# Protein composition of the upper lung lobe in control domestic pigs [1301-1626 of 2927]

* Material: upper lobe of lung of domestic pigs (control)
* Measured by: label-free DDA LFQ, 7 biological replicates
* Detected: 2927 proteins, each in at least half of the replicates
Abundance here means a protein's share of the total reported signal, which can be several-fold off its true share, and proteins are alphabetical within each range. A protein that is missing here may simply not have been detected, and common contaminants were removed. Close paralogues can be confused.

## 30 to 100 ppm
Symbol	Protein
ABCA3	ATP-binding cassette sub-family A member 3
ABCE1	ATP-binding cassette sub-family E member 1 isoform X2
ACADM	Medium-chain specific acyl-CoA dehydrogenase, mitochondrial
ACIN1	apoptotic chromatin condensation inducer in the nucleus isoform X5
ADA	adenosine deaminase
ADGRE1	adhesion G protein-coupled receptor E1 isoform X1
AFM	afamin isoform X1
AHCYL1	adenosylhomocysteinase 2 isoform X1
AHSA1	activator of 90 kDa heat shock protein ATPase homolog 1
AIFM1	apoptosis-inducing factor 1, mitochondrial isoform X1
AIMP1	aminoacyl tRNA synthase complex-interacting multifunctional protein 1 isoform X1
ALAD	delta-aminolevulinic acid dehydratase
ALDH16A1	aldehyde dehydrogenase family 16 member A1 isoform X10
ALYREF	THO complex subunit 4 isoform X2
AP1M1	AP-1 complex subunit mu-1 isoform X1
AP2S1	AP-2 complex subunit sigma isoform X1
AP3D1	AP-3 complex subunit delta-1 isoform X2
AP3M1	AP-3 complex subunit mu-1 isoform X1
APOR	Apolipoprotein R
APPL2	DCC-interacting protein 13-beta
AQP1	Aquaporin-1
ARF6	ADP-ribosylation factor 6
ARFIP1	arfaptin-1 isoform X2
ARHGAP25	rho GTPase-activating protein 25 isoform X6
ARHGEF2	rho guanine nucleotide exchange factor 2 isoform X12
ASPH	aspartyl/asparaginyl beta-hydroxylase isoform X1
ATP2A3	Sarcoplasmic/endoplasmic reticulum calcium ATPase 3
ATP5ME	ATP synthase F(0) complex subunit e, mitochondrial
ATP5MF	ATP synthase F(0) complex subunit f, mitochondrial
BDH1	D-beta-hydroxybutyrate dehydrogenase, mitochondrial
BIN1	myc box-dependent-interacting protein 1 isoform X34
BZW1	basic leucine zipper and W2 domain-containing protein 1 isoform X1
C1QB	complement C1q subcomponent subunit B precursor
C1QBP	complement component 1 Q subcomponent-binding protein, mitochondrial
C8B	complement component C8 beta chain precursor
C9H1orf116	specifically androgen-regulated gene protein
CAB39	calcium-binding protein 39
CACNA2D1	voltage-dependent calcium channel subunit alpha-2/delta-1 isoform X9
CAP2	adenylyl cyclase-associated protein 2
CARHSP1	calcium-regulated heat-stable protein 1
CASP3	Caspase-3
CASP7	caspase-7 isoform X3
CBX5	chromobox protein homolog 5
CCAR1	cell division cycle and apoptosis regulator protein 1 isoform X4
CD2AP	CD2-associated protein
CD59	CD59 glycoprotein
CDH13	cadherin-13 precursor
CDV3	protein CDV3 homolog
CHCHD3	MICOS complex subunit MIC19
CISD1	CDGSH iron-sulfur domain-containing protein 1
CLEC14A	C-type lectin domain family 14 member A
CLIC3	chloride intracellular channel protein 3
CMPK2	UMP-CMP kinase 2, mitochondrial
CNP	2,3-cyclic-nucleotide 3-phosphodiesterase isoform X2
CNPY2	protein canopy homolog 2 isoform X1
COL3A1	collagen alpha-1(III) chain precursor
COL5A2	collagen alpha-2(V) chain isoform X1
COLGALT1	procollagen galactosyltransferase 1
COMMD9	COMM domain-containing protein 9
COPG2	coatomer subunit gamma-2
COPS2	COP9 signalosome complex subunit 2
COPS5	COP9 signalosome complex subunit 5
COPS6	COP9 signalosome complex subunit 6
COX7A2	cytochrome c oxidase subunit 7A2, mitochondrial
CPB2	carboxypeptidase B2
CPI17	Protein phosphatase 1 regulatory subunit 14A
CPM	carboxypeptidase M
CRYL1	lambda-crystallin homolog isoform X2
CRYM	ketimine reductase mu-crystallin isoform X1
CSNK2A1	casein kinase II subunit alpha
CSNK2B	Casein kinase II subunit beta
CTSA	lysosomal protective protein precursor
CYB5B	cytochrome b5 type B
CYB5R1	cytochrome b5 reductase 1 isoform X1
CYBB	NADPH oxidase 2
CYFIP2	cytoplasmic FMR1-interacting protein 2 isoform X2
CYP4B1	cytochrome P450 4B1
DAZAP1	DAZ-associated protein 1 isoform X2
DDAH1	N(G),N(G)-dimethylarginine dimethylaminohydrolase 1 isoform X1
DDX19A	ATP-dependent RNA helicase DDX19A
DDX5	probable ATP-dependent RNA helicase DDX5 isoform X2
DHDH	Trans-1,2-dihydrobenzene-1,2-diol dehydrogenase
DHRS4	Dehydrogenase/reductase SDR family member 4
DLG1	disks large homolog 1 isoform X13
DNAJA1	dnaJ homolog subfamily A member 1 isoform X1
DNAJA2	dnaJ homolog subfamily A member 2
DNASE2	Deoxyribonuclease-2-alpha
DOCK1	dedicator of cytokinesis protein 1
DOCK2	dedicator of cytokinesis protein 2 isoform X3
DOCK9	dedicator of cytokinesis protein 9 isoform X24
DPP7	dipeptidyl peptidase 2 isoform X1
DUSP3	dual specificity protein phosphatase 3
DYNLRB1	dynein light chain roadblock-type 1
EFEMP2	EGF-containing fibulin-like extracellular matrix protein 2
EIF2S2	eukaryotic translation initiation factor 2 subunit 2
EIF3G	eukaryotic translation initiation factor 3 subunit G
EIF3H	eukaryotic translation initiation factor 3 subunit H isoform X1
EIF3J	eukaryotic translation initiation factor 3 subunit J
EIF3K	eukaryotic translation initiation factor 3 subunit K isoform X2
EIF3M	eukaryotic translation initiation factor 3 subunit M
EIF4E	eukaryotic translation initiation factor 4E isoform X2
EIF4G3	eukaryotic translation initiation factor 4 gamma 3 isoform X1
EIF5	eukaryotic translation initiation factor 5
ELOC	elongin-C
ENPP1	ectonucleotide pyrophosphatase/phosphodiesterase family member 1 isoform X1
ENTPD1	Ectonucleoside triphosphate diphosphohydrolase 1
EPN1	epsin-1 isoform X3
EPS15L1	epidermal growth factor receptor substrate 15-like 1 isoform X13
EPS8L2	epidermal growth factor receptor kinase substrate 8-like protein 2 isoform X3
ERAP1	endoplasmic reticulum aminopeptidase 1
ERAP2	endoplasmic reticulum aminopeptidase 2 isoform X1
ETF1	eukaryotic peptide chain release factor subunit 1 isoform X2
ETFDH	electron transfer flavoprotein-ubiquinone oxidoreductase, mitochondrial isoform X1
EXOC7	exocyst complex component 7 isoform X4
F12	Coagulation factor XII
FADD	FAS-associated death domain protein
FAM98B	protein FAM98B
FARP1	FERM, RhoGEF and pleckstrin domain-containing protein 1 isoform X1
FBL	rRNA 2-O-methyltransferase fibrillarin
FBLIM1	filamin-binding LIM protein 1
FECH	ferrochelatase, mitochondrial
FKBP11	peptidyl-prolyl cis-trans isomerase FKBP11
FKBP2	peptidyl-prolyl cis-trans isomerase FKBP2 isoform X2
FMNL1	formin-like protein 1 isoform X8
FOLR3	folate receptor 1 isoform X3
FXR1	fragile X mental retardation syndrome-related protein 1 isoform X4
GBA1	Lysosomal acid glucosylceramidase
GET3	
GFUS	GDP-L-fucose synthase isoform X1
GLG1	Golgi apparatus protein 1
GLIPR2	Golgi-associated plant pathogenesis-related protein 1
GLS	glutaminase kidney isoform, mitochondrial isoform X2
GMPPB	mannose-1-phosphate guanyltransferase beta
GMPR2	GMP reductase 2 isoform X1
GNA13	guanine nucleotide-binding protein subunit alpha-13
GORASP2	Golgi reassembly-stacking protein 2
GPNMB	transmembrane glycoprotein NMB isoform X1
GRHPR	glyoxylate reductase/hydroxypyruvate reductase
GSS	glutathione synthetase
GUSB	Beta-glucuronidase
HAGH	hydroxyacylglutathione hydrolase, mitochondrial isoform X8
HIBCH	3-hydroxyisobutyryl-CoA hydrolase, mitochondrial isoform X1
HNMT	histamine N-methyltransferase
HNRNPH2	heterogeneous nuclear ribonucleoprotein H2
HSBP1	heat shock factor-binding protein 1
HYI	putative hydroxypyruvate isomerase isoform X1
IDH3B	isocitrate dehydrogenase subunit beta, mitochondrial
IMPDH2	inosine-5-monophosphate dehydrogenase 2 isoform X2
IQGAP2	ras GTPase-activating-like protein IQGAP2
JPT2	hematological and neurological expressed 1-like protein
KANK3	KN motif and ankyrin repeat domain-containing protein 3 isoform X1
KLC1	kinesin light chain 1 isoform X4
LAMA3	laminin subunit alpha-3 isoform X1
LAMB3	laminin subunit beta-3
LAMP2	lysosome-associated membrane glycoprotein 2 isoform 1 precursor
LAMTOR1	ragulator complex protein LAMTOR1
LETM1	LETM1 and EF-hand domain-containing protein 1, mitochondrial isoform X2
LIN7C	protein lin-7 homolog C
LLGL2	lethal(2) giant larvae protein homolog 2
LMOD1	leiomodin-1
LOC100038328	immunoglobulin heavy variable 3-23
LOC100156073	myeloid cell nuclear differentiation antigen-like protein
LOC100158011	pancreatic trypsin inhibitor-like isoform 2 precursor
LOC100522678	cytochrome b-c1 complex subunit Rieske, mitochondrial
LOC100736951	15 kDa protein B-like
LOC100739080	mast cell protease 3
LRPAP1	alpha-2-macroglobulin receptor-associated protein precursor
LRPPRC	leucine-rich PPR motif-containing protein, mitochondrial
LSM2	U6 snRNA-associated Sm-like protein LSm2
LSM8	LSM8 homolog, U6 small nuclear RNA associated
LSS	lanosterol synthase
LYZ	Lysozyme C-2
M6PR	cation-dependent mannose-6-phosphate receptor
MAGOHB	protein mago nashi homolog 2 isoform X1
MAN2B1	lysosomal alpha-mannosidase isoform X2
MAP4K4	mitogen-activated protein kinase kinase kinase kinase 4 isoform X1
MARS1	methionine--tRNA ligase, cytoplasmic isoform X2
MBNL1	muscleblind-like protein 1 isoform X1
MESD	LDLR chaperone MESD
MGP	Matrix Gla protein
MGST1	Microsomal glutathione S-transferase 1
MLEC	malectin
MMP9	matrix metalloproteinase-9 precursor
MMRN2	multimerin-2
MTCH2	mitochondrial carrier homolog 2
MYBBP1A	myb-binding protein 1A isoform X2
MYDGF	myeloid-derived growth factor
MYZAP	myocardial zonula adherens protein isoform X1
NAXE	NAD(P)H-hydrate epimerase
NCF2	neutrophil cytosol factor 2
NDRG2	protein NDRG2 isoform X2
NDUFA9	NADH dehydrogenase 1 alpha subcomplex subunit 9, mitochondrial
NDUFAB1	acyl carrier protein, mitochondrial isoform X1
NDUFV1	NADH dehydrogenase flavoprotein 1, mitochondrial
NDUFV3	NADH dehydrogenase flavoprotein 3, mitochondrial isoform X1
NEBL	nebulette isoform X11
NIPSNAP2	protein NipSnap homolog 2
NME1	nucleoside diphosphate kinase A isoform X1
NPTN	neuroplastin isoform X1
NT5C2	cytosolic purine 5-nucleotidase
NUP93	nuclear pore complex protein Nup93
OAS2	2-5-oligoadenylate synthase 2
OXSR1	Serine/threonine-protein kinase OSR1
PAFAH1B3	platelet-activating factor acetylhydrolase IB subunit gamma isoform X1
PCK2	phosphoenolpyruvate carboxykinase , mitochondrial
PCNP	PEST proteolytic signal-containing nuclear protein
PDAP1	28 kDa heat- and acid-stable phosphoprotein
PDCD10	programmed cell death protein 10 isoform X1
PFN2	profilin-2 isoform X2
PGRMC2	membrane-associated progesterone receptor component 2
PIP4K2A	Phosphatidylinositol 5-phosphate 4-kinase type-2 alpha
PITPNA	phosphatidylinositol transfer protein alpha isoform isoform X1
PLBD1	phospholipase B-like 1 precursor
PLCB3	1-phosphatidylinositol 4,5-bisphosphate phosphodiesterase beta-3
PLVAP	plasmalemma vesicle-associated protein
PML	protein PML
PMM2	phosphomannomutase 2 isoform X1
POLR2B	DNA-directed RNA polymerase II subunit RPB2
PPFIA1	liprin-alpha-1 isoform X9
PPP2R5D	serine/threonine-protein phosphatase 2A 56 kDa regulatory subunit delta isoform
PPP3CA	serine/threonine-protein phosphatase 2B catalytic subunit alpha isoform isoform X4
PRKACA	cAMP-dependent protein kinase catalytic subunit alpha isoform X2
PRKCD	protein kinase C delta type isoform X3
PRPSAP2	phosphoribosyl pyrophosphate synthase-associated protein 2 isoform X2
PSMB2	proteasome subunit beta type-2
PSMB5	proteasome subunit beta type-5
PSMB6	proteasome subunit beta type-6
PSMB9	proteasome subunit beta type-9
PSMD8	26S proteasome non-ATPase regulatory subunit 8
PTBP3	polypyrimidine tract-binding protein 3 isoform X4
PTGIS	prostacyclin synthase isoform X1
PTGR1	Prostaglandin reductase 1
PTPA	serine/threonine-protein phosphatase 2A activator isoform X1
PTPN11	tyrosine-protein phosphatase non-receptor type 11 isoform X2
PYGB	glycogen phosphorylase, brain form
PYGM	glycogen phosphorylase, muscle form
QKI	KH domain-containing RNA-binding protein QKI
RAB1A	Ras-related protein Rab-1A
RAB5B	ras-related protein Rab-5B
RAC2	ras-related C3 botulinum toxin substrate 2 isoform X2
RAI14	ankycorbin
RALY	RNA-binding protein Raly isoform X1
RAP1A	ras-related protein Rap-1A isoform X1
RCN3	reticulocalbin-3
RPL13	60S ribosomal protein L13
RPL15	60S ribosomal protein L15 isoform X1
RPL17	60S ribosomal protein L17 isoform X1
RPL18A	60S ribosomal protein L18a isoform X2
RPL27A	60S ribosomal protein L27a
RPL28	60S ribosomal protein L28 isoform X1
RPL7	60S ribosomal protein L7
RPRD1B	regulation of nuclear pre-mRNA domain-containing protein 1B isoform X2
RPS10	40S ribosomal protein S10 isoform X1
RPS13	40S ribosomal protein S13
RPS6	40S ribosomal protein S6 isoform X1
RTCA	RNA 3-terminal phosphate cyclase
RTN3	reticulon-3
S100A1	protein S100-A1 isoform X2
S100A16	protein S100-A16 isoform X1
SAFB	scaffold attachment factor B1 isoform X2
SAMHD1	deoxynucleoside triphosphate triphosphohydrolase SAMHD1
SCFD1	sec1 family domain-containing protein 1 isoform X4
SDCBP	syntenin-1 isoform X4
SEC23IP	SEC23-interacting protein
SEC24C	protein transport protein Sec24C isoform X2
SEPHS1	selenide, water dikinase 1
SF3A3	splicing factor 3A subunit 3
SFTPC	pulmonary surfactant-associated protein C
SFTPD	Pulmonary surfactant-associated protein D
SGTA	small glutamine-rich tetratricopeptide repeat-containing protein alpha isoform X1
SH3GLB2	endophilin-B2 isoform X11
SIRT2	NAD-dependent protein deacetylase sirtuin-2 isoform X1
SKIC8	WD repeat-containing protein 61 isoform X1
SLC25A12	calcium-binding mitochondrial carrier protein Aralar1 isoform X4
SLC25A13	calcium-binding mitochondrial carrier protein Aralar2 isoform X5
SLC25A4	ADP/ATP translocase 1
SLK	STE20-like serine/threonine-protein kinase isoform X2
SLMAP	sarcolemmal membrane-associated protein isoform X1
SNAP23	synaptosomal-associated protein 23 isoform X2
SNRPA	U1 small nuclear ribonucleoprotein A
SNRPD1	small nuclear ribonucleoprotein Sm D1 isoform X2
SNRPE	Small nuclear ribonucleoprotein E
SNX18	sorting nexin-18 isoform X1
SNX9	sorting nexin-9 isoform X2
SPCS3	signal peptidase complex subunit 3
SRRM2	serine/arginine repetitive matrix protein 2 isoform X3
SRSF10	serine/arginine-rich splicing factor 10 isoform X5
SRSF6	serine/arginine-rich splicing factor 6
SSR4	translocon-associated protein subunit delta isoform X2
STAT5B	Signal transducer and activator of transcription 5B
STMN1	Stathmin
STT3A	dolichyl-diphosphooligosaccharide--protein glycosyltransferase subunit STT3A isoform X1
STXBP2	syntaxin-binding protein 2 isoform X1
SUPT16H	FACT complex subunit SPT16 isoform X2
SUPT5H	transcription elongation factor SPT5
SURF4	surfeit locus protein 4
SVIL	supervillin isoform X27
SWAP70	switch-associated protein 70
SYAP1	synapse-associated protein 1 isoform 1
SYPL1	synaptophysin-like protein 1
TAP2	antigen peptide transporter 2
TBCA	tubulin-specific chaperone A
TECR	very-long-chain enoyl-CoA reductase isoform X2
THBD	thrombomodulin precursor
TOM1	target of Myb protein 1 isoform X1
TOMM70	mitochondrial import receptor subunit TOM70
TPP1	tripeptidyl-peptidase 1 isoform X2
TUBB1	tubulin beta-1 chain
TWF1	twinfilin-1
TXNDC17	thioredoxin domain-containing protein 17
UBAP2L	ubiquitin-associated protein 2-like isoform X1
UBE2D2	Ubiquitin-conjugating enzyme E2 D2
UBE2K	ubiquitin-conjugating enzyme E2 K
UCHL3	Ubiquitin carboxyl-terminal hydrolase isozyme L3
UFL1	E3 UFM1-protein ligase 1
USP14	ubiquitin carboxyl-terminal hydrolase 14 isoform X2
USP7	ubiquitin carboxyl-terminal hydrolase 7 isoform X1
USP9X	probable ubiquitin carboxyl-terminal hydrolase FAF-X isoform X4
VDAC3	Non-selective voltage-gated ion channel VDAC3
VPS13C	vacuolar protein sorting-associated protein 13C isoform X2
VPS26B	vacuolar protein sorting-associated protein 26B
VWA1	von Willebrand factor A domain-containing protein 1 isoform X2
XPNPEP2	Xaa-Pro aminopeptidase 2
XPO7	exportin-7 isoform X3
YKT6	synaptobrevin homolog YKT6
ZNF185	zinc finger protein 185 isoform X1